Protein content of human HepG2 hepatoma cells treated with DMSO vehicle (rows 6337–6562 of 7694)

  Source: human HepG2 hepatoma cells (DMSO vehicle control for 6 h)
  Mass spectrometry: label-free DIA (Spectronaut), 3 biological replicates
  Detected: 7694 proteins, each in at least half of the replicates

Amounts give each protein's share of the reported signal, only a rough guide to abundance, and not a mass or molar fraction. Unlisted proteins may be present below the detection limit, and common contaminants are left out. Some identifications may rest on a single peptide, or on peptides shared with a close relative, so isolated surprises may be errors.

  SREBF2 – Sterol regulatory element-binding protein 2  4.1 ppm
  CMTM8 – CKLF-like MARVEL transmembrane domain-containing protein 8  4.1 ppm
  KIAA1958 – Uncharacterized protein KIAA1958  4.1 ppm
  AEBP1 – Adipocyte enhancer-binding protein 1  4.1 ppm
  CHAC2 – Glutathione-specific gamma-glutamylcyclotransferase 2  4.1 ppm
  GNMT – Glycine N-methyltransferase  4.1 ppm
  BUB1 – Mitotic checkpoint serine/threonine-protein kinase BUB1  4.1 ppm
  MTMR10 – Myotubularin-related protein 10  4.1 ppm
  GK2 – Glycerol kinase 2  4.1 ppm
  COCH – Cochlin  4.1 ppm
  FBXO28 – F-box only protein 28  4.1 ppm
  ARL5B – ADP-ribosylation factor-like protein 5B  4.1 ppm
  SREK1IP1 – Protein SREK1IP1  4.1 ppm
  MAPKAPK2 – MAP kinase-activated protein kinase 2  4.1 ppm
  TBPL1 – TATA box-binding protein-like 1  4.1 ppm
  NIPA1 – Magnesium transporter NIPA1  4.1 ppm
  ANAPC10 – Anaphase-promoting complex subunit 10  4.1 ppm
  ANKRD45 – Ankyrin repeat domain-containing protein 45  4 ppm
  SHANK2 – SH3 and multiple ankyrin repeat domains protein 2  4 ppm
  SUPT20H – Transcription factor SPT20 homolog  4 ppm
  PITX1 – Pituitary homeobox 1  4 ppm
  MED8 – Mediator of RNA polymerase II transcription subunit 8  4 ppm
  SNTA1 – Alpha-1-syntrophin  4 ppm
  ADAMTS6 – A disintegrin and metalloproteinase with thrombospondin motifs 6  4 ppm
  SMTN – Smoothelin  4 ppm
  TNK1 – Non-receptor tyrosine-protein kinase TNK1  4 ppm
  PRXL2C – Peroxiredoxin-like 2C  4 ppm
  FBXO11 – F-box only protein 11  4 ppm
  FAS – Tumor necrosis factor receptor superfamily member 6  4 ppm
  FAM185A – Protein FAM185A  4 ppm
  POLR2M – DNA-directed RNA polymerase II subunit GRINL1A  4 ppm
  WRN – Bifunctional 3'-5' exonuclease/ATP-dependent helicase WRN  4 ppm
  TCIRG1 – V-type proton ATPase 116 kDa subunit a 3  4 ppm
  PWWP2A – PWWP domain-containing protein 2A  4 ppm
  THAP4 – Peroxynitrite isomerase THAP4  4 ppm
  JADE1 – Protein Jade-1  4 ppm
  PTEN – Phosphatidylinositol 3,4,5-trisphosphate 3-phosphatase and dual-specificity protein phosphatase PTEN  4 ppm
  VIM – Vimentin  4 ppm
  ZFHX3 – Zinc finger homeobox protein 3  4 ppm
  DEF6 – Differentially expressed in FDCP 6 homolog  4 ppm
  FAM168A – Protein FAM168A  4 ppm
  ARHGEF9 – Rho guanine nucleotide exchange factor 9  4 ppm
  SMYD4 – Protein-lysine N-methyltransferase SMYD4  4 ppm
  PPP1R3D – Protein phosphatase 1 regulatory subunit 3D  4 ppm
  KANSL3 – KAT8 regulatory NSL complex subunit 3  4 ppm
  PYCARD – Apoptosis-associated speck-like protein containing a CARD  3.9 ppm
  C15orf39 – Uncharacterized protein C15orf39  3.9 ppm
  ARHGEF11 – Rho guanine nucleotide exchange factor 11  3.9 ppm
  C1orf115 – Required for drug-induced death protein 1  3.9 ppm
  TIMM17A – Mitochondrial import inner membrane translocase subunit Tim17-A  3.9 ppm
  UBE2B – Ubiquitin-conjugating enzyme E2 B  3.9 ppm
  RASA2 – Ras GTPase-activating protein 2  3.9 ppm
  GBP1 – Guanylate-binding protein 1  3.9 ppm
  IRAK2 – Interleukin-1 receptor-associated kinase-like 2  3.9 ppm
  CENPI – Centromere protein I  3.9 ppm
  DFFB – DNA fragmentation factor subunit beta  3.9 ppm
  IMMP2L – Mitochondrial inner membrane protease subunit 2  3.9 ppm
  ZNF189 – Zinc finger protein 189  3.9 ppm
  LMF1 – Lipase maturation factor 1  3.9 ppm
  SLC25A16 – Solute carrier family 25 member 16  3.9 ppm
  ELOVL1 – Very long chain fatty acid elongase 1  3.9 ppm
  WDR83 – WD repeat domain-containing protein 83  3.9 ppm
  SLC35B1 – Solute carrier family 35 member B1  3.9 ppm
  UVRAG – UV radiation resistance-associated gene protein  3.9 ppm
  AEBP2 – Zinc finger protein AEBP2  3.9 ppm
  TOPBP1 – DNA topoisomerase 2-binding protein 1  3.9 ppm
  RAB11FIP5 – Rab11 family-interacting protein 5  3.9 ppm
  SYNJ1 – Synaptojanin-1  3.9 ppm
  PDCD2 – Programmed cell death protein 2  3.9 ppm
  CDK2AP1 – Cyclin-dependent kinase 2-associated protein 1  3.9 ppm
  ZNF556 – Zinc finger protein 556  3.9 ppm
  RPAP2 – Putative RNA polymerase II subunit B1 CTD phosphatase RPAP2  3.9 ppm
  NAT1 – Arylamine N-acetyltransferase 1  3.9 ppm
  FAM151A – Protein FAM151A  3.9 ppm
  TMEM168 – Transmembrane protein 168  3.9 ppm
  SETMAR – Histone-lysine N-methyltransferase SETMAR  3.9 ppm
  MTMR14 – Phosphatidylinositol-3,5-bisphosphate 3-phosphatase MTMR14  3.9 ppm
  MON1B – Vacuolar fusion protein MON1 homolog B  3.9 ppm
  HAUS3 – HAUS augmin-like complex subunit 3  3.9 ppm
  RBP1 – Retinol-binding protein 1  3.9 ppm
  NDOR1 – NADPH-dependent diflavin oxidoreductase 1  3.9 ppm
  CREB3L3 – Cyclic AMP-responsive element-binding protein 3-like protein 3  3.9 ppm
  PAPOLG – Poly(A) polymerase gamma  3.9 ppm
  CAB39L – Calcium-binding protein 39-like  3.9 ppm
  LYSMD3 – LysM and putative peptidoglycan-binding domain-containing protein 3  3.9 ppm
  ZNF800 – Zinc finger protein 800  3.9 ppm
  R3HDM1 – R3H domain-containing protein 1  3.8 ppm
  RNPC3 – RNA-binding region-containing protein 3  3.8 ppm
  S100A16 – Protein S100-A16  3.8 ppm
  FAM200C – Protein FAM200C  3.8 ppm
  COMMD3 – COMM domain-containing protein 3  3.8 ppm
  SAP30 – Histone deacetylase complex subunit SAP30  3.8 ppm
  NSD3 – Histone-lysine N-methyltransferase NSD3  3.8 ppm
  RUNX1 – Runt-related transcription factor 1  3.8 ppm
  LYSMD1 – LysM and putative peptidoglycan-binding domain-containing protein 1  3.8 ppm
  BLOC1S5 – Biogenesis of lysosome-related organelles complex 1 subunit 5  3.8 ppm
  FKRP – Ribitol 5-phosphate transferase FKRP  3.8 ppm
  USP27X – Ubiquitin carboxyl-terminal hydrolase 27  3.8 ppm
  GRTP1 – Growth hormone-regulated TBC protein 1  3.8 ppm
  TXN2 – Thioredoxin, mitochondrial  3.8 ppm
  LRCH4 – Leucine-rich repeat and calponin homology domain-containing protein 4  3.8 ppm
  CXXC5 – CXXC-type zinc finger protein 5  3.8 ppm
  POP5 – Ribonuclease P/MRP protein subunit POP5  3.8 ppm
  SLC9A6 – Sodium/hydrogen exchanger 6  3.8 ppm
  ERCC6 – DNA excision repair protein ERCC-6  3.8 ppm
  NFIC – Nuclear factor 1 C-type  3.8 ppm
  KDM2B – Lysine-specific demethylase 2B  3.8 ppm
  TAF1D – TATA box-binding protein-associated factor RNA polymerase I subunit D  3.8 ppm
  UBE2J2 – Ubiquitin-conjugating enzyme E2 J2  3.8 ppm
  ATF1 – Cyclic AMP-dependent transcription factor ATF-1  3.8 ppm
  FZD5 – Frizzled-5  3.8 ppm
  CARMIL1 – F-actin-uncapping protein LRRC16A  3.8 ppm
  COMMD9 – COMM domain-containing protein 9  3.8 ppm
  P0C880 – Putative uncharacterized protein FLJ40606  3.8 ppm
  KIAA1191 – Putative monooxygenase p33MONOX  3.8 ppm
  TSTD2 – Thiosulfate sulfurtransferase/rhodanese-like domain-containing protein 2  3.8 ppm
  ADGRL2 – Adhesion G protein-coupled receptor L2  3.8 ppm
  RAB3IP – Rab-3A-interacting protein  3.8 ppm
  MBIP – MAP3K12-binding inhibitory protein 1  3.8 ppm
  SAP30L – Histone deacetylase complex subunit SAP30L  3.8 ppm
  ADIPOR1 – Adiponectin receptor protein 1  3.7 ppm
  ING1 – Inhibitor of growth protein 1  3.7 ppm
  PCMTD1 – Protein-L-isoaspartate O-methyltransferase domain-containing protein 1  3.7 ppm
  USP1 – Ubiquitin carboxyl-terminal hydrolase 1  3.7 ppm
  ROR1 – Inactive tyrosine-protein kinase transmembrane receptor ROR1  3.7 ppm
  DUSP6 – Dual specificity protein phosphatase 6  3.7 ppm
  TRAF6 – TNF receptor-associated factor 6  3.7 ppm
  LCMT2 – tRNA wybutosine-synthesizing protein 4  3.7 ppm
  MINDY2 – Ubiquitin carboxyl-terminal hydrolase MINDY-2  3.7 ppm
  RNF128 – E3 ubiquitin-protein ligase RNF128  3.7 ppm
  TPST2 – Protein-tyrosine sulfotransferase 2  3.7 ppm
  HNF4G – Hepatocyte nuclear factor 4-gamma  3.7 ppm
  MT1X – Metallothionein-1X  3.7 ppm
  COLGALT2 – Procollagen galactosyltransferase 2  3.7 ppm
  CNPY4 – Protein canopy homolog 4  3.7 ppm
  SEC16B – Protein transport protein Sec16B  3.7 ppm
  GDPD3 – Lysophospholipase D GDPD3  3.7 ppm
  C20orf204 – Uncharacterized protein C20orf204  3.7 ppm
  IFIH1 – Interferon-induced helicase C domain-containing protein 1  3.7 ppm
  FZR1 – Fizzy-related protein homolog  3.7 ppm
  EPB41L1 – Band 4.1-like protein 1  3.7 ppm
  MSRB2 – Methionine-R-sulfoxide reductase B2, mitochondrial  3.7 ppm
  CBX2 – Chromobox protein homolog 2  3.7 ppm
  ARID4B – AT-rich interactive domain-containing protein 4B  3.7 ppm
  SLC30A6 – Zinc transporter 6  3.7 ppm
  SYBU – Syntabulin  3.7 ppm
  HECTD4 – Probable E3 ubiquitin-protein ligase HECTD4  3.7 ppm
  PCSK6 – Proprotein convertase subtilisin/kexin type 6  3.7 ppm
  C1orf52 – UPF0690 protein C1orf52  3.7 ppm
  UBR1 – E3 ubiquitin-protein ligase UBR1  3.7 ppm
  NYNRIN – Protein NYNRIN  3.7 ppm
  LIME1 – Lck-interacting transmembrane adapter 1  3.7 ppm
  RHBDD1 – Rhomboid-related protein 4  3.7 ppm
  CTNNBIP1 – Beta-catenin-interacting protein 1  3.7 ppm
  CPB2 – Carboxypeptidase B2  3.7 ppm
  CHP1 – Calcineurin B homologous protein 1  3.7 ppm
  FIGN – Fidgetin  3.6 ppm
  NCAPH2 – Condensin-2 complex subunit H2  3.6 ppm
  SLC25A43 – Solute carrier family 25 member 43  3.6 ppm
  SGPP1 – Sphingosine-1-phosphate phosphatase 1  3.6 ppm
  ACOT11 – Acyl-coenzyme A thioesterase 11  3.6 ppm
  TBC1D2 – TBC1 domain family member 2A  3.6 ppm
  STK11 – Serine/threonine-protein kinase STK11  3.6 ppm
  MAST3 – Microtubule-associated serine/threonine-protein kinase 3  3.6 ppm
  FAM3A – Protein FAM3A  3.6 ppm
  NEO1 – Neogenin  3.6 ppm
  DNAJB9 – DnaJ homolog subfamily B member 9  3.6 ppm
  LRRTM1 – Leucine-rich repeat transmembrane neuronal protein 1  3.6 ppm
  WASHC2C – WASH complex subunit 2C  3.6 ppm
  KBTBD7 – Kelch repeat and BTB domain-containing protein 7  3.6 ppm
  MIS12 – Protein MIS12 homolog  3.6 ppm
  TIMM8B – Mitochondrial import inner membrane translocase subunit Tim8 B  3.6 ppm
  BRD9 – Bromodomain-containing protein 9  3.6 ppm
  TWNK – Twinkle mtDNA helicase  3.6 ppm
  PFKFB1 – 6-phosphofructo-2-kinase/fructose-2,6-bisphosphatase 1  3.6 ppm
  DIXDC1 – Dixin  3.6 ppm
  ALDH1L2 – Mitochondrial 10-formyltetrahydrofolate dehydrogenase  3.6 ppm
  TEAD3 – Transcriptional enhancer factor TEF-5  3.6 ppm
  SINHCAF – SIN3-HDAC complex-associated factor  3.6 ppm
  TMEM131L – Transmembrane protein 131-like  3.6 ppm
  MTNAP1 – Mitochondrial nucleoid-associated protein 1  3.6 ppm
  ARMC9 – LisH domain-containing protein ARMC9  3.6 ppm
  STN1 – CST complex subunit STN1  3.6 ppm
  MUL1 – Mitochondrial ubiquitin ligase activator of NFKB 1  3.6 ppm
  ATP11A – Phospholipid-transporting ATPase IH  3.6 ppm
  TM2D2 – TM2 domain-containing protein 2  3.6 ppm
  MCM10 – Protein MCM10 homolog  3.5 ppm
  GGNBP2 – Gametogenetin-binding protein 2  3.5 ppm
  DOCK8 – Dedicator of cytokinesis protein 8  3.5 ppm
  VMA22 – Vacuolar ATPase assembly protein VMA22  3.5 ppm
  NSUN3 – tRNA (cytosine(34)-C(5))-methyltransferase, mitochondrial  3.5 ppm
  SLC2A4 – Solute carrier family 2, facilitated glucose transporter member 4  3.5 ppm
  TTC19 – Tetratricopeptide repeat protein 19, mitochondrial  3.5 ppm
  MANBAL – Protein MANBAL  3.5 ppm
  EPM2A – Laforin  3.5 ppm
  SLC18B1 – MFS-type transporter SLC18B1  3.5 ppm
  METAP1D – Methionine aminopeptidase 1D, mitochondrial  3.5 ppm
  SH3BP2 – SH3 domain-binding protein 2  3.5 ppm
  CASTOR2 – Cytosolic arginine sensor for mTORC1 subunit 2  3.5 ppm
  MBD4 – Methyl-CpG-binding domain protein 4  3.5 ppm
  MAN2B2 – Epididymis-specific alpha-mannosidase  3.5 ppm
  FAM177A1 – Protein FAM177A1  3.5 ppm
  SERPINA4 – Kallistatin  3.5 ppm
  TTC39B – Tetratricopeptide repeat protein 39B  3.5 ppm
  PFKM – ATP-dependent 6-phosphofructokinase, muscle type  3.5 ppm
  SUV39H2 – Histone-lysine N-methyltransferase SUV39H2  3.5 ppm
  GPBP1L1 – Vasculin-like protein 1  3.5 ppm
  MIB2 – E3 ubiquitin-protein ligase MIB2  3.5 ppm
  GPC1 – Glypican-1  3.5 ppm
  C2CD2 – C2 domain-containing protein 2  3.5 ppm
  USP46 – Ubiquitin carboxyl-terminal hydrolase 46  3.5 ppm
  IFFO1 – Non-homologous end joining factor IFFO1  3.5 ppm
  PDP1 – [Pyruvate dehydrogenase [acetyl-transferring]]-phosphatase 1, mitochondrial  3.4 ppm
  ARMC5 – Armadillo repeat-containing protein 5  3.4 ppm
  MFSD1 – Lysosomal dipeptide transporter MFSD1  3.4 ppm
  TBC1D1 – TBC1 domain family member 1  3.4 ppm
  NAPB – Beta-soluble NSF attachment protein  3.4 ppm
  CHKB – Choline/ethanolamine kinase  3.4 ppm
  SHB – SH2 domain-containing adapter protein B  3.4 ppm
  RGPD5 – RANBP2-like and GRIP domain-containing protein 5/6  3.4 ppm
  UBAC1 – Ubiquitin-associated domain-containing protein 1  3.4 ppm
  FUT11 – GDP-fucose protein O-fucosyltransferase 4  3.4 ppm
  SERPINB10 – Serpin B10  3.4 ppm
  LCORL – Ligand-dependent nuclear receptor corepressor-like protein  3.4 ppm
  ZSCAN26 – Zinc finger and SCAN domain-containing protein 26  3.4 ppm
  SNX10 – Sorting nexin-10  3.4 ppm